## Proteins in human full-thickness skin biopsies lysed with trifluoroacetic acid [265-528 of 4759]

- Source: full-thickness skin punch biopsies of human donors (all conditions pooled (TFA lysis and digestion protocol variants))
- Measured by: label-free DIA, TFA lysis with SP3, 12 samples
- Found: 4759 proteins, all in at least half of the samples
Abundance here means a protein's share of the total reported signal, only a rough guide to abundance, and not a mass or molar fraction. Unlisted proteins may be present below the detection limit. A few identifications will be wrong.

- Aldehyde dehydrogenase, mitochondrial (ALDH2) [P05091] [0.03%]
- Large ribosomal subunit protein eL13 (RPL13) [P26373] [0.03%]
- Prolyl endopeptidase (PREP) [P48147] [0.03%]
- Protein S100-A4 (S100A4) [P26447] [0.03%]
- Adenylyl cyclase-associated protein 1 (CAP1) [Q01518] [0.03%]
- Keratin, type II cytoskeletal 6B (KRT6B) [P04259] [0.03%]
- Cathepsin D (CTSD) [P07339] [0.03%]
- Vigilin (HDLBP) [Q00341] [0.029%]
- Prenylcysteine oxidase 1 (PCYOX1) [Q9UHG3] [0.029%]
- Heat shock-related 70 kDa protein 2 (HSPA2) [P54652] [0.029%]
- Core histone macro-H2A.1 (MACROH2A1) [O75367] [0.029%]
- COP9 signalosome complex subunit 3 (COPS3) [Q9UNS2] [0.029%]
- Large ribosomal subunit protein eL24 (RPL24) [P83731] [0.029%]
- Persulfide dioxygenase ETHE1, mitochondrial (ETHE1) [O95571] [0.029%]
- Synaptic vesicle membrane protein VAT-1 homolog (VAT1) [Q99536] [0.029%]
- Calmodulin-like protein 5 (CALML5) [Q9NZT1] [0.029%]
- Long-chain-fatty-acid--CoA ligase 1 (ACSL1) [P33121] [0.029%]
- Large ribosomal subunit protein uL13 (RPL13A) [P40429] [0.028%]
- Gamma-glutamyl hydrolase (GGH) [Q92820] [0.028%]
- Heterogeneous nuclear ribonucleoprotein A3 (HNRNPA3) [P51991] [0.028%]
- Thioredoxin (TXN) [P10599] [0.028%]
- 4-trimethylaminobutyraldehyde dehydrogenase (ALDH9A1) [P49189] [0.028%]
- Glucose-6-phosphate isomerase (GPI) [P06744] [0.028%]
- Large ribosomal subunit protein uL11 (RPL12) [P30050] [0.028%]
- Large ribosomal subunit protein eL34 (RPL34) [P49207] [0.028%]
- POTE ankyrin domain family member I (POTEI) [P0CG38] [0.028%]
- Tetranectin (CLEC3B) [P05452] [0.028%]
- Small ribosomal subunit protein eS1 (RPS3A) [P61247] [0.028%]
- Double-stranded RNA-specific adenosine deaminase (ADAR) [P55265] [0.028%]
- Heterogeneous nuclear ribonucleoprotein D0 (HNRNPD) [Q14103] [0.027%]
- Sciellin (SCEL) [O95171] [0.027%]
- Chloride intracellular channel protein 1 (CLIC1) [O00299] [0.027%]
- Chymase (CMA1) [P23946] [0.027%]
- Protein disulfide-isomerase (P4HB) [P07237] [0.027%]
- Olfactomedin-like protein 3 (OLFML3) [Q9NRN5] [0.027%]
- Valine--tRNA ligase (VARS1) [P26640] [0.027%]
- Filamin-A (FLNA) [P21333] [0.027%]
- Large ribosomal subunit protein uL24 (RPL26) [P61254] [0.027%]
- Small ribosomal subunit protein uS3 (RPS3) [P23396] [0.027%]
- Small ribosomal subunit protein uS2 (RPSA) [P08865] [0.027%]
- Peptidyl-prolyl cis-trans isomerase B (PPIB) [P23284] [0.027%]
- Fatty acid-binding protein 5 (FABP5) [Q01469] [0.027%]
- Small ribosomal subunit protein eS4, X isoform (RPS4X) [P62701] [0.027%]
- Filamin-B (FLNB) [O75369] [0.027%]
- Caspase-14 (CASP14) [P31944] [0.026%]
- Large ribosomal subunit protein eL27 (RPL27) [P61353] [0.026%]
- Isocitrate dehydrogenase [NADP] cytoplasmic (IDH1) [O75874] [0.026%]
- Fatty acid synthase (FASN) [P49327] [0.026%]
- Creatine kinase B-type (CKB) [P12277] [0.026%]
- D-3-phosphoglycerate dehydrogenase (PHGDH) [O43175] [0.026%]
- HLA class I histocompatibility antigen, A alpha chain (HLA-A) [P04439] [0.026%]
- Quinone oxidoreductase (CRYZ) [Q08257] [0.026%]
- Thioredoxin domain-containing protein 12 (TXNDC12) [O95881] [0.026%]
- Annexin A4 (ANXA4) [P09525] [0.026%]
- Keratin, type II cytoskeletal 7 (KRT7) [P08729] [0.025%]
- Peroxisomal biogenesis factor 3 (PEX3) [P56589] [0.025%, found in 9 of 12]
- Suprabasin (SBSN) [Q6UWP8] [0.025%]
- Tropomyosin alpha-3 chain (TPM3) [P06753] [0.025%]
- Fibromodulin (FMOD) [Q06828] [0.025%]
- Scaffold attachment factor B1 (SAFB) [Q15424] [0.025%]
- Small ribosomal subunit protein uS10 (RPS20) [P60866] [0.025%]
- Immunoglobulin heavy variable 3-15 (IGHV3-15) [A0A0B4J1V0] [0.025%]
- Ras-related protein Rab-1A (RAB1A) [P62820] [0.025%]
- Large ribosomal subunit protein uL1 (RPL10A) [P62906] [0.025%]
- Protein disulfide-isomerase A3 (PDIA3) [P30101] [0.025%]
- Brefeldin A-inhibited guanine nucleotide-exchange protein 2 (ARFGEF2) [Q9Y6D5] [0.025%]
- DNA polymerase delta catalytic subunit (POLD1) [P28340] [0.025%, found in 11 of 12]
- Fascin (FSCN1) [Q16658] [0.025%]
- Plastin-3 (PLS3) [P13797] [0.025%]
- Heterogeneous nuclear ribonucleoprotein U (HNRNPU) [Q00839] [0.025%]
- Immunoglobulin heavy variable 3-33 (IGHV3-33) [P01772] [0.025%]
- UDP-glucose:glycoprotein glucosyltransferase 1 (UGGT1) [Q9NYU2] [0.025%]
- Guanine nucleotide-binding protein subunit beta-4 (GNB4) [Q9HAV0] [0.025%]
- Clusterin (CLU) [P10909] [0.025%]
- Large ribosomal subunit protein eL6 (RPL6) [Q02878] [0.024%]
- Cullin-associated NEDD8-dissociated protein 1 (CAND1) [Q86VP6] [0.024%]
- Small ribosomal subunit protein uS8 (RPS15A) [P62244] [0.024%]
- Spectrin alpha chain, non-erythrocytic 1 (SPTAN1) [Q13813] [0.024%]
- Large ribosomal subunit protein eL14 (RPL14) [P50914] [0.024%]
- Actin-related protein 2/3 complex subunit 4 (ARPC4) [P59998] [0.024%]
- X-ray repair cross-complementing protein 5 (XRCC5) [P13010] [0.024%]
- Nuclear autoantigen Sp-100 (SP100) [P23497] [0.024%]
- 60 kDa heat shock protein, mitochondrial (HSPD1) [P10809] [0.024%]
- Protein NDRG1 (NDRG1) [Q92597] [0.024%]
- Envoplakin (EVPL) [Q92817] [0.024%]
- Large ribosomal subunit protein uL3 (RPL3) [P39023] [0.024%]
- Rho-related GTP-binding protein RhoC (RHOC) [P08134] [0.024%]
- 14-3-3 protein beta/alpha (YWHAB) [P31946] [0.024%]
- Apolipoprotein D (APOD) [P05090] [0.024%]
- Heat shock 70 kDa protein 4 (HSPA4) [P34932] [0.024%]
- Cytoplasmic aconitate hydratase (ACO1) [P21399] [0.024%]
- HLA class I histocompatibility antigen, B alpha chain (HLA-B) [P01889] [0.024%]
- Large ribosomal subunit protein uL10 (RPLP0) [P05388] [0.024%]
- Ras-related C3 botulinum toxin substrate 2 (RAC2) [P15153] [0.023%]
- Talin-1 (TLN1) [Q9Y490] [0.023%]
- Non-selective voltage-gated ion channel VDAC1 (VDAC1) [P21796] [0.023%]
- Large ribosomal subunit protein uL5 (RPL11) [P62913] [0.023%]
- Large ribosomal subunit protein uL14 (RPL23) [P62829] [0.023%]
- Heparin cofactor 2 (SERPIND1) [P05546] [0.023%]
- Histone H1.5 (H1-5) [P16401] [0.023%]
- CD9 antigen (CD9) [P21926] [0.023%]
- Keratin, type II cytoskeletal 6A (KRT6A) [P02538] [0.023%]
- Large ribosomal subunit protein eL22 (RPL22) [P35268] [0.023%]
- Calnexin (CANX) [P27824] [0.023%]
- ADP-ribosylation factor 3 (ARF3/ARF1) [P61204] [0.023%]
- Inter-alpha-trypsin inhibitor heavy chain H4 (ITIH4) [Q14624] [0.023%]
- Large ribosomal subunit protein eL8 (RPL7A) [P62424] [0.023%]
- Dynein light chain 1, cytoplasmic (DYNLL1) [P63167] [0.023%]
- Intercellular adhesion molecule 1 (ICAM1) [P05362] [0.023%]
- Ras-related protein Rab-11B (RAB11B) [Q15907] [0.023%]
- Eukaryotic initiation factor 4A-I (EIF4A1) [P60842] [0.022%]
- Proteasome activator complex subunit 2 (PSME2) [Q9UL46] [0.022%]
- Caveolin-1 (CAV1) [Q03135] [0.022%]
- Dihydrolipoyllysine-residue succinyltransferase component of 2-oxoglutarate dehydrogenase complex, mitochondrial (DLST) [P36957] [0.022%]
- Eukaryotic initiation factor 4A-III (EIF4A3) [P38919] [0.022%]
- Poly(rC)-binding protein 1 (PCBP1) [Q15365] [0.022%]
- Moesin (MSN) [P26038] [0.022%]
- Destrin (DSTN) [P60981] [0.022%]
- Keratin, type II cytoskeletal 75 (KRT75) [O95678] [0.022%]
- Large ribosomal subunit protein uL18 (RPL5) [P46777] [0.022%]
- Cullin-3 (CUL3) [Q13618] [0.022%]
- Sorbitol dehydrogenase (SORD) [Q00796] [0.022%]
- Complement factor B (CFB) [P00751] [0.022%]
- Large ribosomal subunit protein eL21 (RPL21) [P46778] [0.022%]
- Cytochrome c oxidase subunit 2 (MT-CO2) [P00403] [0.022%]
- Complement C4-B (C4B) [P0C0L5] [0.022%]
- Small ribosomal subunit protein eS7 (RPS7) [P62081] [0.022%]
- NADH-cytochrome b5 reductase 1 (CYB5R1) [Q9UHQ9] [0.022%]
- Coatomer subunit alpha (COPA) [P53621] [0.021%]
- Keratin, type I cytoskeletal 19 (KRT19) [P08727] [0.021%]
- Glycogen phosphorylase, brain form (PYGB) [P11216] [0.021%]
- L-lactate dehydrogenase B chain (LDHB) [P07195] [0.021%]
- Dynactin subunit 1 (DCTN1) [Q14203] [0.021%]
- Calpain-1 catalytic subunit (CAPN1) [P07384] [0.021%]
- Collagen alpha-1(IV) chain (COL4A1) [P02462] [0.021%]
- Far upstream element-binding protein 2 (KHSRP) [Q92945] [0.021%]
- Guanine nucleotide-binding protein G(I)/G(S)/G(T) subunit beta-2 (GNB2) [P62879] [0.021%]
- Cytosolic phospholipase A2 zeta (PLA2G4F) [Q68DD2] [0.021%]
- Protein AMBP (AMBP) [P02760] [0.021%]
- Annexin A6 (ANXA6) [P08133] [0.021%]
- ATP synthase peripheral stalk subunit b, mitochondrial (ATP5PB) [P24539] [0.021%]
- Elongation factor 1-beta (EEF1B2) [P24534] [0.021%]
- Proteasome subunit alpha type-4 (PSMA4) [P25789] [0.021%]
- Heterogeneous nuclear ribonucleoprotein M (HNRNPM) [P52272] [0.021%]
- Galectin-3-binding protein (LGALS3BP) [Q08380] [0.021%]
- Methanethiol oxidase (SELENBP1) [Q13228] [0.021%]
- Septin-7 (SEPTIN7) [Q16181] [0.021%]
- Large ribosomal subunit protein eL15 (RPL15) [P61313] [0.021%]
- Actin-related protein 2 (ACTR2) [P61160] [0.02%]
- Sodium/potassium-transporting ATPase subunit alpha-1 (ATP1A1) [P05023] [0.02%]
- Small ribosomal subunit protein uS12 (RPS23) [P62266] [0.02%]
- Solute carrier family 25 member 3 (SLC25A3) [Q00325] [0.02%]
- Rab GDP dissociation inhibitor beta (GDI2) [P50395] [0.02%]
- Collagen alpha-1(II) chain (COL2A1) [P02458] [0.02%, found in 10 of 12]
- Protein S100-A11 (S100A11) [P31949] [0.02%]
- Inter-alpha-trypsin inhibitor heavy chain H1 (ITIH1) [P19827] [0.02%]
- Spliceosome RNA helicase DDX39B (DDX39B) [Q13838] [0.02%]
- Caspase-1 (CASP1) [P29466] [0.02%]
- Complement factor D (CFD) [P00746] [0.02%]
- Transgelin (TAGLN) [Q01995] [0.02%]
- Proteasome subunit alpha type-1 (PSMA1) [P25786] [0.02%]
- Heterochromatin protein 1-binding protein 3 (HP1BP3) [Q5SSJ5] [0.02%]
- Glutathione S-transferase Mu 3 (GSTM3) [P21266] [0.02%]
- Ras-related protein Rab-5A (RAB5A) [P20339] [0.02%]
- Glutamate dehydrogenase 1, mitochondrial (GLUD1) [P00367] [0.02%]
- Lactoylglutathione lyase (GLO1) [Q04760] [0.02%]
- Clathrin heavy chain 1 (CLTC) [Q00610] [0.02%]
- Actin, alpha skeletal muscle (ACTA1) [P68133] [0.019%]
- Transmembrane protein 43 (TMEM43) [Q9BTV4] [0.019%]
- Ras-related protein Rap-1A (RAP1A) [P62834] [0.019%]
- Argininosuccinate synthase (ASS1) [P00966] [0.019%]
- CD59 glycoprotein (CD59) [P13987] [0.019%]
- Small ribosomal subunit protein RACK1 (RACK1) [P63244] [0.019%]
- Spectrin beta chain, non-erythrocytic 1 (SPTBN1) [Q01082] [0.019%]
- Transitional endoplasmic reticulum ATPase (VCP) [P55072] [0.019%]
- SH3 domain-binding glutamic acid-rich-like protein 3 (SH3BGRL3) [Q9H299] [0.019%]
- Thrombospondin-1 (THBS1) [P07996] [0.019%]
- Heterogeneous nuclear ribonucleoprotein R (HNRNPR) [O43390] [0.019%]
- Unconventional myosin-Id (MYO1D) [O94832] [0.019%]
- Glutathione S-transferase omega-1 (GSTO1) [P78417] [0.019%]
- Mitogen-activated protein kinase 3 (MAPK3) [P27361] [0.019%]
- Immunoglobulin heavy variable 4-34 (IGHV4-34) [P06331] [0.019%]
- Aminopeptidase N (ANPEP) [P15144] [0.019%]
- Macrophage-capping protein (CAPG) [P40121] [0.019%]
- NAD(P) transhydrogenase, mitochondrial (NNT) [Q13423] [0.019%]
- Immunoglobulin heavy variable 4-28 (IGHV4-28) [A0A0C4DH34] [0.019%, found in 11 of 12]
- Calreticulin (CALR) [P27797] [0.019%]
- Immunoglobulin heavy variable 3-7 (IGHV3-7) [P01780] [0.019%]
- Nuclear ubiquitous casein and cyclin-dependent kinase substrate 1 (NUCKS1) [Q9H1E3] [0.019%]
- Ferritin heavy chain (FTH1) [P02794] [0.018%]
- Hexokinase-1 (HK1) [P19367] [0.018%]
- Myosin-11 (MYH11) [P35749] [0.018%]
- von Willebrand factor (VWF) [P04275] [0.018%]
- Proteasome adapter and scaffold protein ECM29 (ECPAS) [Q5VYK3] [0.018%]
- Catalase (CAT) [P04040] [0.018%]
- Cystatin-B (CSTB) [P04080] [0.018%]
- Catenin delta-1 (CTNND1) [O60716] [0.018%]
- Non-selective voltage-gated ion channel VDAC2 (VDAC2) [P45880] [0.018%]
- Large ribosomal subunit protein eL33 (RPL35A) [P18077] [0.018%]
- Large ribosomal subunit protein eL32 (RPL32) [P62910] [0.018%]
- Ras-related protein Rab-1B (RAB1B) [Q9H0U4] [0.018%]
- Hsc70-interacting protein (ST13) [P50502] [0.018%]
- Complement factor H-related protein 5 (CFHR5) [Q9BXR6] [0.018%]
- Phenylalanine--tRNA ligase beta subunit (FARSB) [Q9NSD9] [0.018%]
- Actin-related protein 2/3 complex subunit 3 (ARPC3) [O15145] [0.018%]
- Proteolipid protein 2 (PLP2) [Q04941] [0.018%]
- WD repeat-containing protein 1 (WDR1) [O75083] [0.018%]
- Delta(3,5)-Delta(2,4)-dienoyl-CoA isomerase, mitochondrial (ECH1) [Q13011] [0.018%]
- Calpain small subunit 2 (CAPNS2) [Q96L46] [0.018%]
- F-actin-capping protein subunit alpha-2 (CAPZA2) [P47755] [0.018%]
- Myoferlin (MYOF) [Q9NZM1] [0.018%]
- Large ribosomal subunit protein eL19 (RPL19) [P84098] [0.018%]
- Citrate synthase, mitochondrial (CS) [O75390] [0.018%]
- Asporin (ASPN) [Q9BXN1] [0.018%]
- Fatty acid-binding protein, brain (FABP7) [O15540] [0.017%]
- Aldo-keto reductase family 1 member C3 (AKR1C3) [P42330] [0.017%]
- Plasminogen (PLG) [P00747] [0.017%]
- 10 kDa heat shock protein, mitochondrial (HSPE1) [P61604] [0.017%]
- Annexin A8 (ANXA8) [P13928] [0.017%]
- Serpin H1 (SERPINH1) [P50454] [0.017%]
- F-actin-capping protein subunit beta (CAPZB) [P47756] [0.017%]
- EH domain-containing protein 2 (EHD2) [Q9NZN4] [0.017%]
- LIM and SH3 domain protein 1 (LASP1) [Q14847] [0.017%]
- MYG1 exonuclease (MYG1) [Q9HB07] [0.017%]
- Nesprin-3 (SYNE3) [Q6ZMZ3] [0.017%]
- Small ribosomal subunit protein eS26 (RPS26) [P62854] [0.017%]
- Twinfilin-1 (TWF1) [Q12792] [0.017%]
- Lysosome-associated membrane glycoprotein 2 (LAMP2) [P13473] [0.017%]
- Small ribosomal subunit protein eS24 (RPS24) [P62847] [0.017%]
- Apolipoprotein A-IV (APOA4) [P06727] [0.017%]
- Nck-associated protein 1 (NCKAP1) [Q9Y2A7] [0.017%]
- Tropomyosin beta chain (TPM2) [P07951] [0.017%]
- SH3 domain-binding protein 1 (SH3BP1) [Q9Y3L3] [0.017%]
- S-formylglutathione hydrolase (ESD) [P10768] [0.017%]
- Large ribosomal subunit protein uL16 (RPL10) [P27635] [0.017%]
- Laminin subunit alpha-3 (LAMA3) [Q16787] [0.017%]
- Parathymosin (PTMS) [P20962] [0.017%]
- PDZ and LIM domain protein 2 (PDLIM2) [Q96JY6] [0.017%]
- Large ribosomal subunit protein eL31 (RPL31) [P62899] [0.017%]
- Fibulin-1 (FBLN1) [P23142] [0.017%]
- ATP synthase peripheral stalk subunit OSCP, mitochondrial (ATP5PO) [P48047] [0.017%]
- Vinculin (VCL) [P18206] [0.017%]
- Cytosol aminopeptidase (LAP3) [P28838] [0.017%]
- Clathrin interactor 1 (CLINT1) [Q14677] [0.017%]
- Polypyrimidine tract-binding protein 1 (PTBP1) [P26599] [0.017%]
- Programmed cell death protein 5 (PDCD5) [O14737] [0.017%]
- Nuclear mitotic apparatus protein 1 (NUMA1) [Q14980] [0.017%]
- Tubulin beta-1 chain (TUBB1) [Q9H4B7] [0.017%]
- Early endosome antigen 1 (EEA1) [Q15075] [0.016%]
- Macrophage mannose receptor 1 (MRC1) [P22897] [0.016%]
- Zinc-alpha-2-glycoprotein (AZGP1) [P25311] [0.016%]
- Putative protein-lysine deacylase ABHD14B (ABHD14B) [Q96IU4] [0.016%]
- Creatine kinase U-type, mitochondrial (CKMT1A) [P12532] [0.016%]
- Prohibitin 1 (PHB1) [P35232] [0.016%]
- Bifunctional glutamate/proline--tRNA ligase (EPRS1) [P07814] [0.016%]
- Band 3 anion transport protein (SLC4A1) [P02730] [0.016%]
- Electrogenic aspartate/glutamate antiporter SLC25A12, mitochondrial (SLC25A12) [O75746] [0.016%]
- Ubiquitin-like modifier-activating enzyme 1 (UBA1) [P22314] [0.016%]
- Actin-related protein 2/3 complex subunit 2 (ARPC2) [O15144] [0.016%]
- Trifunctional enzyme subunit beta, mitochondrial (HADHB) [P55084] [0.016%]
- T-complex protein 1 subunit beta (CCT2) [P78371] [0.016%]
- Voltage-gated monoatomic cation channel TMEM109 (TMEM109) [Q9BVC6] [0.016%]
- Dolichyl-diphosphooligosaccharide--protein glycosyltransferase 48 kDa subunit (DDOST) [P39656] [0.016%]
- Small ribosomal subunit protein eS27 (RPS27) [P42677] [0.016%]